**Schizosaccharomyces pombe SPBC19C7.04c (Uncharacterized protein C19C7.04c)**

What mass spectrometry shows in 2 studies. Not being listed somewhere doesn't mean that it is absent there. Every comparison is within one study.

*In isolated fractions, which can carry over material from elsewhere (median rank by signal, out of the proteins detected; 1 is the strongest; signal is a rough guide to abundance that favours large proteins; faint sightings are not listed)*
cultured cells, culture medium  rank 590 of 2800 (1 study)

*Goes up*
phosphate-free medium for 4 h vs before starvation, in Schizosaccharomyces pombe whole-cell lysates: 2.3-fold
phosphate-free medium for 8 h vs before starvation, in Schizosaccharomyces pombe whole-cell lysates: 2.7-fold
phosphate-free medium for 12 h vs before starvation, in Schizosaccharomyces pombe whole-cell lysates: 2.7-fold
phosphate-free medium for 24 h vs before starvation, in Schizosaccharomyces pombe whole-cell lysates: 3.5-fold